Title: Sgta, SGTA in Cricetulus griseus

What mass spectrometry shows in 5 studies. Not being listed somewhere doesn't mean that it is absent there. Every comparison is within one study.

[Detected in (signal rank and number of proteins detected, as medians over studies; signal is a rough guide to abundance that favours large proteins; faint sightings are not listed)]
- CHO cells; #480 of 1100 (1 study)
- CHO-K1 cells; #950 of 3700 (4 studies, 480 to 1600)
- CHO-K1GS cells; #2600 of 4700 (1 study)